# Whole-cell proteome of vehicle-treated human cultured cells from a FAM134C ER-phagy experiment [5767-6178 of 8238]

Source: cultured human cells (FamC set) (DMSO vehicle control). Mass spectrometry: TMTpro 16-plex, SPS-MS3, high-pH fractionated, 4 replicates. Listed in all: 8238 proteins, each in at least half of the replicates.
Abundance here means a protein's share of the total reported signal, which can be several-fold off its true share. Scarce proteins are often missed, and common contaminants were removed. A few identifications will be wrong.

rank	symbol	protein	amount (ppm)
5767	MAGEA12	Melanoma-associated antigen 12	27
5768	BCORL1	BCL-6 corepressor-like protein 1	27
5769	HMGN3	High mobility group nucleosome-binding domain-containing protein 3	27
5770	ENPP4	Bis(5'-adenosyl)-triphosphatase ENPP4	27
5771	RBKS	Ribokinase	27
5772	PPP1R13B	Apoptosis-stimulating of p53 protein 1	27
5773	PKNOX1	Homeobox protein PKNOX1	27
5774	TINF2	TERF1-interacting nuclear factor 2	27
5775	TFAP4	Transcription factor AP-4	27
5776	TMEM132A	Transmembrane protein 132A	27
5777	PRNP	Major prion protein	27
5778	C1orf198	Uncharacterized protein C1orf198	27
5779	CD99L2	CD99 antigen-like protein 2	27
5780	BTN2A1	Butyrophilin subfamily 2 member A1	27
5781	RFX5	DNA-binding protein RFX5	27
5782	AGO1	Protein argonaute-1	27
5783	CUTC	Copper homeostasis protein cutC homolog	27
5784	NR2C2AP	Nuclear receptor 2C2-associated protein	27
5785	JUN	Transcription factor Jun	27
5786	CHCHD4	Mitochondrial intermembrane space import and assembly protein 40	27
5787	STARD3	StAR-related lipid transfer protein 3	27
5788	MRFAP1	MORF4 family-associated protein 1	27
5789	BAD	Bcl2-associated agonist of cell death	27
5790	CIR1	Corepressor interacting with RBPJ 1	27
5791	INPP5A	Inositol polyphosphate-5-phosphatase A	27
5792	KCTD12	BTB/POZ domain-containing protein KCTD12	27
5793	JUNB	Transcription factor JunB	27
5794	MRPL57	Large ribosomal subunit protein mL63	27
5795	SLC43A3	Equilibrative nucleobase transporter 1	27
5796	SUV39H1	Histone-lysine N-methyltransferase SUV39H1	27
5797	SNX30	Sorting nexin-30	27
5798	RAMAC	RNA guanine-N7 methyltransferase activating subunit	27
5799	HAUS2	HAUS augmin-like complex subunit 2	27
5800	MRPL42	Large ribosomal subunit protein mL42	27
5801	BRI3BP	BRI3-binding protein	27
5802	CLCN7	H(+)/Cl(-) exchange transporter 7	27
5803	NRBF2	Nuclear receptor-binding factor 2	27
5804	SNUPN	Snurportin-1	27
5805	AKAP5	A-kinase anchor protein 5	27
5806	GPN3	GPN-loop GTPase 3	27
5807	MED18	Mediator of RNA polymerase II transcription subunit 18	27
5808	TMEM104	Transmembrane protein 104	27
5809	NDUFV3	NADH dehydrogenase [ubiquinone] flavoprotein 3, mitochondrial	27
5810	RABAC1	Prenylated Rab acceptor protein 1	27
5811	SMARCAL1	SWI/SNF-related matrix-associated actin-dependent regulator of chromatin subfamily A-like protein 1	27
5812	ASCC1	Activating signal cointegrator 1 complex subunit 1	27
5813	HYPK	Huntingtin-interacting protein K	27
5814	TAX1BP3	Tax1-binding protein 3	27
5815	MRPS14	Small ribosomal subunit protein uS14m	27
5816	ISCA2	Iron-sulfur cluster assembly 2 homolog, mitochondrial	27
5817	IL7R	Interleukin-7 receptor subunit alpha	27
5818	ISOC2	Isochorismatase domain-containing protein 2	27
5819	IL6ST	Interleukin-6 receptor subunit beta	27
5820	CTC1	CST complex subunit CTC1	27
5821	SERPINE2	Glia-derived nexin	27
5822	DEPDC1B	DEP domain-containing protein 1B	27
5823	STARD3NL	STARD3 N-terminal-like protein	26
5824	CMTM6	CKLF-like MARVEL transmembrane domain-containing protein 6	26
5825	RAB28	Ras-related protein Rab-28	26
5826	RABEP2	Rab GTPase-binding effector protein 2	26
5827	SLC39A7	Zinc transporter SLC39A7	26
5828	BCAR3	Breast cancer anti-estrogen resistance protein 3	26
5829	FAM162A	Protein FAM162A	26
5830	CAVIN2	Caveolae-associated protein 2	26
5831	FAM118A	Protein FAM118A	26
5832	VPS26C	Vacuolar protein sorting-associated protein 26C	26
5833	GATC	Glutamyl-tRNA(Gln) amidotransferase subunit C, mitochondrial	26
5834	POLR2K	DNA-directed RNA polymerases I, II, and III subunit RPABC4	26
5835	SHKBP1	SH3KBP1-binding protein 1	26
5836	TSPAN6	Tetraspanin-6	26
5837	ZNF275	Zinc finger protein 275	26
5838	PYGO2	Pygopus homolog 2	26
5839	VAMP8	Vesicle-associated membrane protein 8	26
5840	RTN1	Reticulon-1	26
5841	CDC42EP3	Cdc42 effector protein 3	26
5842	PGGT1B	Geranylgeranyl transferase type-1 subunit beta	26
5843	YIF1A	Protein YIF1A	26
5844	CIAO2B	Cytosolic iron-sulfur assembly component 2B	26
5845	LHPP	Phospholysine phosphohistidine inorganic pyrophosphate phosphatase	26
5846	CYTH1	Cytohesin-1	26
5847	RNASEH2C	Ribonuclease H2 subunit C	26
5848	SH3RF1	E3 ubiquitin-protein ligase SH3RF1	26
5849	C1orf122	Uncharacterized protein C1orf122	26
5850	HMGN4	High mobility group nucleosome-binding domain-containing protein 4	26
5851	MT-ATP6	ATP synthase F(0) complex subunit a	26
5852	ALG2	Alpha-1,3/1,6-mannosyltransferase ALG2	26
5853	KLHL18	Kelch-like protein 18	26
5854	MINDY3	Ubiquitin carboxyl-terminal hydrolase MINDY-3	26
5855	ZNF608	Zinc finger protein 608	26
5856	BMPR1A	Bone morphogenetic protein receptor type-1A	26
5857	ERCC6	DNA excision repair protein ERCC-6	26
5858	BRF1	Transcription factor IIIB 90 kDa subunit	26
5859	ARL6IP5	PRA1 family protein 3	26
5860	DCUN1D4	DCN1-like protein 4	26
5861	PSEN1	Presenilin-1	26
5862	GNPTG	N-acetylglucosamine-1-phosphotransferase subunit gamma	26
5863	DMTN	Dematin	26
5864	GAMT	Guanidinoacetate N-methyltransferase	26
5865	EIF2AK1	Eukaryotic translation initiation factor 2-alpha kinase 1	26
5866	SCRN2	Secernin-2	26
5867	FARP1	FERM, ARHGEF and pleckstrin domain-containing protein 1	26
5868	RAB5IF	GEL complex subunit OPTI	26
5869	DCAF12	DDB1- and CUL4-associated factor 12	26
5870	ZNF385A	Zinc finger protein 385A	26
5871	NISCH	Nischarin	26
5872	GORASP1	Golgi reassembly-stacking protein 1	26
5873	TOPORS	E3 ubiquitin-protein ligase Topors	26
5874	SIK3	Serine/threonine-protein kinase SIK3	26
5875	FHIP1A	FHF complex subunit HOOK-interacting protein 1A	26
5876	ARHGAP26	Rho GTPase-activating protein 26	26
5877	AGTRAP	Type-1 angiotensin II receptor-associated protein	26
5878	MYO5B	Unconventional myosin-Vb	26
5879	NIN	Ninein	26
5880	ZFHX4	Zinc finger homeobox protein 4	26
5881	ZFP36L2	mRNA decay activator protein ZFP36L2	26
5882	SLF1	SMC5-SMC6 complex localization factor protein 1	26
5883	FMC1	Protein FMC1 homolog	25
5884	NR0B1	Nuclear receptor subfamily 0 group B member 1	25
5885	INHBA	Inhibin beta A chain	25
5886	SZT2	KICSTOR complex protein SZT2	25
5887	POLL	DNA polymerase lambda	25
5888	UGGT2	UDP-glucose:glycoprotein glucosyltransferase 2	25
5889	SDCBP	Syntenin-1	25
5890	IL17RA	Interleukin-17 receptor A	25
5891	TGFB1I1	Transforming growth factor beta-1-induced transcript 1 protein	25
5892	IRF3	Interferon regulatory factor 3	25
5893	RNF113A	E3 ubiquitin-protein ligase RNF113A	25
5894	ITPK1	Inositol-tetrakisphosphate 1-kinase	25
5895	CDA	Cytidine deaminase	25
5896	GEMIN8	Gem-associated protein 8	25
5897	TNFAIP8	Tumor necrosis factor alpha-induced protein 8	25
5898	CNOT6	CCR4-NOT transcription complex subunit 6	25
5899	MYSM1	Deubiquitinase MYSM1	25
5900	NRM	Nurim	25
5901	SHB	SH2 domain-containing adapter protein B	25
5902	MED28	Mediator of RNA polymerase II transcription subunit 28	25
5903	PDK3	[Pyruvate dehydrogenase (acetyl-transferring)] kinase isozyme 3, mitochondrial	25
5904	ANKRD26	Ankyrin repeat domain-containing protein 26	25
5905	UXT	Protein UXT	25
5906	PHKG2	Phosphorylase b kinase gamma catalytic chain, liver/testis isoform	25
5907	MTFP1	Mitochondrial fission process protein 1	25
5908	ARL6	ADP-ribosylation factor-like protein 6	25
5909	RELL1	RELT-like protein 1	25
5910	TPST1	Protein-tyrosine sulfotransferase 1	25
5911	KDSR	3-ketodihydrosphingosine reductase	25
5912	ARL8A	ADP-ribosylation factor-like protein 8A	25
5913	SS18	Protein SSXT	25
5914	UCKL1	Uridine-cytidine kinase-like 1	25
5915	CRIPT	Cysteine-rich PDZ-binding protein	25
5916	BOLA1	BolA-like protein 1	25
5917	ACTN2	Alpha-actinin-2	25
5918	TRAF4	TNF receptor-associated factor 4	25
5919	CCDC85C	Coiled-coil domain-containing protein 85C	25
5920	MAU2	MAU2 chromatid cohesion factor homolog	25
5921	MTMR4	Phosphatidylinositol-3,5-bisphosphate 3-phosphatase MTMR4	25
5922	CHPF	Chondroitin sulfate synthase 2	25
5923	GTF3A	Transcription factor IIIA	25
5924	ADCK5	Uncharacterized aarF domain-containing protein kinase 5	25
5925	MSMO1	Methylsterol monooxygenase 1	25
5926	ELP5	Elongator complex protein 5	25
5927	SUV39H2	Histone-lysine N-methyltransferase SUV39H2	25
5928	SAP30L	Histone deacetylase complex subunit SAP30L	25
5929	MOCOS	Molybdenum cofactor sulfurase	25
5930	ENOSF1	Mitochondrial enolase superfamily member 1	25
5931	PAFAH2	Platelet-activating factor acetylhydrolase 2, cytoplasmic	25
5932	MAOB	Amine oxidase [flavin-containing] B	25
5933	SDHC	Succinate dehydrogenase cytochrome b560 subunit, mitochondrial	25
5934	TGFBR1	TGF-beta receptor type-1	25
5935	CCDC167	Coiled-coil domain-containing protein 167	25
5936	CCDC174	Coiled-coil domain-containing protein 174	25
5937	CASP5	Caspase-5	25
5938	TMSB10	Thymosin beta-10	25
5939	GRB10	Growth factor receptor-bound protein 10	25
5940	MTFR1	Mitochondrial fission regulator 1	25
5941	NAF1	H/ACA ribonucleoprotein complex non-core subunit NAF1	25
5942	CYTH3	Cytohesin-3	25
5943	FAM98C	Protein FAM98C	25
5944	AGGF1	Angiogenic factor with G patch and FHA domains 1	25
5945	FANCM	Fanconi anemia group M protein	25
5946	ANGEL1	Protein angel homolog 1	25
5947	RFLNB	Refilin-B	25
5948	COPZ2	Coatomer subunit zeta-2	25
5949	LYSMD2	LysM and putative peptidoglycan-binding domain-containing protein 2	25
5950	XAGE1A	X antigen family member 1	25
5951	ERG28	Ergosterol biosynthetic protein 28 homolog	25
5952	AAMDC	Mth938 domain-containing protein	25
5953	ARRDC1	Arrestin domain-containing protein 1	25
5954	MAST4	Microtubule-associated serine/threonine-protein kinase 4	25
5955	TANK	TRAF family member-associated NF-kappa-B activator	25
5956	STXBP5	Syntaxin-binding protein 5	24
5957	AMFR	E3 ubiquitin-protein ligase AMFR	24
5958	MCTS2	Malignant T-cell-amplified sequence 2	24
5959	MLST8	Target of rapamycin complex subunit LST8	24
5960	MTF2	Metal-response element-binding transcription factor 2	24
5961	CCDC97	Coiled-coil domain-containing protein 97	24
5962	TADA1	Transcriptional adapter 1	24
5963	ZXDC	Zinc finger protein ZXDC	24
5964	FGD4	FYVE, RhoGEF and PH domain-containing protein 4	24
5965	COMMD1	COMM domain-containing protein 1	24
5966	PFKFB4	6-phosphofructo-2-kinase/fructose-2,6-bisphosphatase 4	24
5967	SFR1	Swi5-dependent recombination DNA repair protein 1 homolog	24
5968	MANBA	Beta-mannosidase	24
5969	SLC7A6	Y+L amino acid transporter 2	24
5970	SLC16A7	Monocarboxylate transporter 2	24
5971	PCGF5	Polycomb group RING finger protein 5	24
5972	ALG6	Dolichyl pyrophosphate Man9GlcNAc2 alpha-1,3-glucosyltransferase	24
5973	DIXDC1	Dixin	24
5974	DCLK1	Serine/threonine-protein kinase DCLK1	24
5975	GPR89B	Golgi pH regulator B	24
5976	NXT1	NTF2-related export protein 1	24
5977	DENND11	DENN domain-containing protein 11	24
5978	PIMREG	Protein PIMREG	24
5979	ZFYVE27	Protrudin	24
5980	ASXL1	Polycomb group protein ASXL1	24
5981	NQO2	Ribosyldihydronicotinamide dehydrogenase [quinone]	24
5982	ASDURF	ASNSD1 upstream open reading frame protein	24
5983	LTBR	Tumor necrosis factor receptor superfamily member 3	24
5984	ACTR6	Actin-related protein 6	24
5985	MBTPS1	Membrane-bound transcription factor site-1 protease	24
5986	SMYD4	Protein-lysine N-methyltransferase SMYD4	24
5987	DCAF8	DDB1- and CUL4-associated factor 8	24
5988	SP110	Sp110 nuclear body protein	24
5989	DCAF15	DDB1- and CUL4-associated factor 15	24
5990	METTL5	rRNA N(6)-adenosine-methyltransferase METTL5	24
5991	SETD9	SET domain-containing protein 9	24
5992	SLC23A2	Solute carrier family 23 member 2	24
5993	HINT3	Adenosine 5'-monophosphoramidase HINT3	24
5994	SUGCT	Succinyl-CoA:glutarate CoA-transferase	24
5995	COMMD8	COMM domain-containing protein 8	24
5996	FIGNL1	Fidgetin-like protein 1	24
5997	TMEM263	Transmembrane protein 263	24
5998	ELOVL1	Very long chain fatty acid elongase 1	24
5999	UBL7	Ubiquitin-like protein 7	24
6000	PTPMT1	Phosphatidylglycerophosphatase and protein-tyrosine phosphatase 1	24
6001	MLLT6	Protein AF-17	24
6002	C1orf174	UPF0688 protein C1orf174	24
6003	RYBP	RING1 and YY1-binding protein	24
6004	NDUFC1	NADH dehydrogenase [ubiquinone] 1 subunit C1, mitochondrial	24
6005	TBC1D7	TBC1 domain family member 7	24
6006	RALGAPA1	Ral GTPase-activating protein subunit alpha-1	24
6007	PXMP2	Peroxisomal membrane protein 2	24
6008	DAD1	Dolichyl-diphosphooligosaccharide--protein glycosyltransferase subunit DAD1	24
6009	EDEM3	ER degradation-enhancing alpha-mannosidase-like protein 3	24
6010	CAMKK2	Calcium/calmodulin-dependent protein kinase kinase 2	24
6011	SETMAR	Histone-lysine N-methyltransferase SETMAR	24
6012	GLRX	Glutaredoxin-1	24
6013	ADISSP	Adipose-secreted signaling protein	24
6014	NCOA7	Nuclear receptor coactivator 7	24
6015	FEZ2	Fasciculation and elongation protein zeta-2	24
6016	HAUS7	HAUS augmin-like complex subunit 7	24
6017	RAD1	Cell cycle checkpoint protein RAD1	24
6018	COP1	E3 ubiquitin-protein ligase COP1	24
6019	LRP12	Low-density lipoprotein receptor-related protein 12	24
6020	BLOC1S5	Biogenesis of lysosome-related organelles complex 1 subunit 5	24
6021	PTPN13	Tyrosine-protein phosphatase non-receptor type 13	24
6022	C5orf22	UPF0489 protein C5orf22	24
6023	SLC29A2	Equilibrative nucleoside transporter 2	24
6024	SAC3D1	SAC3 domain-containing protein 1	24
6025	NDUFAF5	Arginine-hydroxylase NDUFAF5, mitochondrial	24
6026	ISG20	Interferon-stimulated gene 20 kDa protein	24
6027	KDM2B	Lysine-specific demethylase 2B	24
6028	HEG1	Protein HEG homolog 1	24
6029	ZNF865	Zinc finger protein 865	24
6030	BCKDHB	2-oxoisovalerate dehydrogenase subunit beta, mitochondrial	24
6031	PARP12	Protein mono-ADP-ribosyltransferase PARP12	24
6032	MTCL2	Microtubule cross-linking factor 2	24
6033	TFPT	TCF3 fusion partner	24
6034	PTPN18	Tyrosine-protein phosphatase non-receptor type 18	24
6035	KCTD3	BTB/POZ domain-containing protein KCTD3	24
6036	WEE1	Wee1-like protein kinase	24
6037	NTAQ1	Protein N-terminal glutamine amidohydrolase	24
6038	GSE1	Genetic suppressor element 1	24
6039	ENTPD5	Nucleoside diphosphate phosphatase ENTPD5	24
6040	PROCR	Endothelial protein C receptor	24
6041	FBXO9	F-box only protein 9	23
6042	CEP85	Centrosomal protein of 85 kDa	23
6043	PLEKHM2	Pleckstrin homology domain-containing family M member 2	23
6044	PIK3AP1	Phosphoinositide 3-kinase adapter protein 1	23
6045	PGBD3	PiggyBac transposable element-derived protein 3	23
6046	TGFBI	Transforming growth factor-beta-induced protein ig-h3	23
6047	FZD6	Frizzled-6	23
6048	UBE2A	Ubiquitin-conjugating enzyme E2 A	23
6049	SNX7	Sorting nexin-7	23
6050	SUOX	Sulfite oxidase, mitochondrial	23
6051	HSCB	Iron-sulfur cluster co-chaperone protein HscB	23
6052	UBP1	Upstream-binding protein 1	23
6053	POSTN	Periostin	23
6054	WDR20	WD repeat-containing protein 20	23
6055	VRK3	Serine/threonine-protein kinase VRK3	23
6056	GZF1	GDNF-inducible zinc finger protein 1	23
6057	MNT	Max-binding protein MNT	23
6058	GALT	Galactose-1-phosphate uridylyltransferase	23
6059	CCNL2	Cyclin-L2	23
6060	CARD10	Caspase recruitment domain-containing protein 10	23
6061	PTPN14	Tyrosine-protein phosphatase non-receptor type 14	23
6062	RBMX2	RNA-binding motif protein, X-linked 2	23
6063	EPC2	Enhancer of polycomb homolog 2	23
6064	CCNE1	G1/S-specific cyclin-E1	23
6065	PRR3	Proline-rich protein 3	23
6066	NCBP2AS2	Protein NCBP2AS2	23
6067	ARL13B	ADP-ribosylation factor-like protein 13B	23
6068	DCAF11	DDB1- and CUL4-associated factor 11	23
6069	RASSF5	Ras association domain-containing protein 5	23
6070	ERVK3-1	Endogenous retrovirus group K3 member 1	23
6071	TSTD2	Thiosulfate sulfurtransferase/rhodanese-like domain-containing protein 2	23
6072	ZGPAT	Zinc finger CCCH-type with G patch domain-containing protein	23
6073	CEBPB	CCAAT/enhancer-binding protein beta	23
6074	TMCO1	Calcium load-activated calcium channel	23
6075	TRMT10A	tRNA methyltransferase 10 homolog A	23
6076	NDUFB8	NADH dehydrogenase [ubiquinone] 1 beta subcomplex subunit 8, mitochondrial	23
6077	B4GALT2	Beta-1,4-galactosyltransferase 2	23
6078	CARD19	Caspase recruitment domain-containing protein 19	23
6079	CTNNBIP1	Beta-catenin-interacting protein 1	23
6080	SYTL4	Synaptotagmin-like protein 4	23
6081	TP53I11	Tumor protein p53-inducible protein 11	23
6082	NPHP3	Nephrocystin-3	23
6083	KLF16	Krueppel-like factor 16	23
6084	ARHGEF17	Rho guanine nucleotide exchange factor 17	23
6085	MRPL33	Large ribosomal subunit protein bL33m	23
6086	GNB1L	Guanine nucleotide-binding protein subunit beta-like protein 1	23
6087	B4GALT1	Beta-1,4-galactosyltransferase 1	23
6088	XYLB	Xylulose kinase	23
6089	MOCS1	Molybdenum cofactor biosynthesis protein 1	23
6090	SCO2	Protein SCO2 homolog, mitochondrial	23
6091	SERINC1	Serine incorporator 1	23
6092	BCL2L1	Bcl-2-like protein 1	23
6093	ATF3	Cyclic AMP-dependent transcription factor ATF-3	23
6094	RTN4R	Reticulon-4 receptor	23
6095	ULBP2	UL16-binding protein 2	23
6096	PCBD2	Pterin-4-alpha-carbinolamine dehydratase 2	23
6097	MARF1	Meiosis regulator and mRNA stability factor 1	23
6098	AKT3	RAC-gamma serine/threonine-protein kinase	23
6099	SENP7	Sentrin-specific protease 7	23
6100	BCL7B	B-cell CLL/lymphoma 7 protein family member B	23
6101	ACVR1	Activin receptor type-1	23
6102	KCTD10	BTB/POZ domain-containing adapter for CUL3-mediated RhoA degradation protein 3	23
6103	PIK3R2	Phosphatidylinositol 3-kinase regulatory subunit beta	23
6104	CDKN3	Cyclin-dependent kinase inhibitor 3	23
6105	ATF7	Cyclic AMP-dependent transcription factor ATF-7	23
6106	NOS1	Nitric oxide synthase 1	23
6107	B3GAT3	Galactosylgalactosylxylosylprotein 3-beta-glucuronosyltransferase 3	23
6108	ARLN	Sarcoplasmic/endoplasmic reticulum calcium ATPase regulator ARLN	23
6109	ERF	ETS domain-containing transcription factor ERF	23
6110	PI4K2B	Phosphatidylinositol 4-kinase type 2-beta	23
6111	PAAT	ATPase PAAT	23
6112	CETN3	Centrin-3	23
6113	ATG12	Ubiquitin-like protein ATG12	23
6114	NOP10	H/ACA ribonucleoprotein complex subunit 3	23
6115	NCOA4	Nuclear receptor coactivator 4	23
6116	SLC39A6	Zinc transporter ZIP6	23
6117	C7orf25	UPF0415 protein C7orf25	23
6118	ECHDC3	Enoyl-CoA hydratase domain-containing protein 3, mitochondrial	22
6119	UFC1	Ubiquitin-fold modifier-conjugating enzyme 1	22
6120	MGRN1	E3 ubiquitin-protein ligase MGRN1	22
6121	POP4	Ribonuclease P protein subunit p29	22
6122	MAP3K1	Mitogen-activated protein kinase kinase kinase 1	22
6123	WDTC1	WD and tetratricopeptide repeats protein 1	22
6124	LRRC8B	Volume-regulated anion channel subunit LRRC8B	22
6125	LRP4	Low-density lipoprotein receptor-related protein 4	22
6126	PRKCZ	Protein kinase C zeta type	22
6127	COX18	Cytochrome c oxidase assembly protein COX18, mitochondrial	22
6128	PIGU	GPI-anchor transamidase component PIGU	22
6129	RNASEL	2-5A-dependent ribonuclease	22
6130	FADD	FAS-associated death domain protein	22
6131	TRIM4	E3 ubiquitin-protein ligase TRIM4	22
6132	SLC7A6OS	Probable RNA polymerase II nuclear localization protein SLC7A6OS	22
6133	MRPS18C	Small ribosomal subunit protein bS18m	22
6134	C9orf72	Guanine nucleotide exchange factor C9orf72	22
6135	TMED3	Transmembrane emp24 domain-containing protein 3	22
6136	DCUN1D3	DCN1-like protein 3	22
6137	BANP	Protein BANP	22
6138	MMP9	Matrix metalloproteinase-9	22
6139	GJA1	Gap junction alpha-1 protein	22
6140	D2HGDH	D-2-hydroxyglutarate dehydrogenase, mitochondrial	22
6141	GMEB2	Glucocorticoid modulatory element-binding protein 2	22
6142	PPCDC	Phosphopantothenoylcysteine decarboxylase	22
6143	CENPT	Centromere protein T	22
6144	CPAP	Centrosomal P4.1-associated protein	22
6145	TBCEL	Tubulin-specific chaperone cofactor E-like protein	22
6146	SLX4IP	Protein SLX4IP	22
6147	TFPI	Tissue factor pathway inhibitor	22
6148	TMEM115	Transmembrane protein 115	22
6149	USP37	Ubiquitin carboxyl-terminal hydrolase 37	22
6150	ACOT8	Acyl-coenzyme A thioesterase 8	22
6151	PPP6R2	Serine/threonine-protein phosphatase 6 regulatory subunit 2	22
6152	ARHGDIB	Rho GDP-dissociation inhibitor 2	22
6153	SEPSECS	O-phosphoseryl-tRNA(Sec) selenium transferase	22
6154	CBR4	3-oxoacyl-[acyl-carrier-protein] reductase	22
6155	WDR45	WD repeat domain phosphoinositide-interacting protein 4	22
6156	LYSMD1	LysM and putative peptidoglycan-binding domain-containing protein 1	22
6157	ACTR1B	Beta-centractin	22
6158	PEX13	Peroxisomal membrane protein PEX13	22
6159	MAP1LC3B	Microtubule-associated protein 1 light chain 3 beta	22
6160	AGTPBP1	Cytosolic carboxypeptidase 1	22
6161	PRKAA2	5'-AMP-activated protein kinase catalytic subunit alpha-2	22
6162	CCDC82	Coiled-coil domain-containing protein 82	22
6163	ZNF507	Zinc finger protein 507	22
6164	VLDLR	Very low-density lipoprotein receptor	22
6165	FHIP1B	FHF complex subunit HOOK-interacting protein 1B	22
6166	PEX2	Peroxisome biogenesis factor 2	22
6167	SRR	Serine racemase	22
6168	DTWD1	tRNA-uridine aminocarboxypropyltransferase 1	22
6169	CYB5R4	Cytochrome b5 reductase 4	22
6170	NUDT8	Mitochondrial coenzyme A diphosphatase NUDT8	22
6171	COX6C	Cytochrome c oxidase subunit 6C	22
6172	SNX27	Sorting nexin-27	22
6173	BPHL	Serine hydrolase BPHL	22
6174	COL4A1	Collagen alpha-1(IV) chain	22
6175	DOCK11	Dedicator of cytokinesis protein 11	22
6176	CENPP	Centromere protein P	22
6177	MLLT11	Protein AF1q	22
6178	RAB30	Ras-related protein Rab-30	22